# Polyisoprenyl-teichoic acid--peptidoglycan teichoic acid transferase TagV (tagV), Bacillus subtilis [P96499]

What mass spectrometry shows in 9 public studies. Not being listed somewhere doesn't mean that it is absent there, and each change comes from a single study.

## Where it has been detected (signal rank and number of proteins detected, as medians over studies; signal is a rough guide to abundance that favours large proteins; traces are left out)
cultured cells | no. 640 of 1700 (6 studies, 540 to 1000)
pellicle biofilm | no. 820 of 2500 (1 study)
spores | no. 1100 of 1800 (1 study)

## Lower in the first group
subtilin-induced IsaA production (2 h) vs non-induced, in cytosolic fraction of Bacillus subtilis 168 carrying pRAG3::isaA grown in LB medium: quantified only in non-induced (n=3)
3% ethanol (60 min) vs untreated, in Bacillus subtilis PY79 wild-type cells: 1.5-fold (n=3)
3% ethanol (60 min) vs untreated, in stressosome deletion strain, in Bacillus subtilis PY79 cells with clean deletion of rsbRA-rsbS and all other stressosome components: 2-fold (n=3)
3% ethanol (60 min) vs untreated, in rsbRA/rsbS stop-codon strain, in Bacillus subtilis PY79 cells with stop codons in rsbRA and rsbS and deletion of other stressosome components: 2-fold (n=3)
60 min at 54 °C vs before heat shock, ymcA deletion, in Bacillus subtilis cultures grown in LB medium at 37 °C: 2.4-fold (n=3)
transition phase vs late exponential phase, wild type, in Bacillus subtilis 168 cells grown in LB: 1.5-fold (n=4)
20 h vs 8 h of biofilm growth, in pellicle biofilm of Bacillus subtilis NCIB 3610: 2.1-fold (n=3)
32 h vs 8 h of biofilm growth, in pellicle biofilm of Bacillus subtilis NCIB 3610: 2.9-fold (n=3)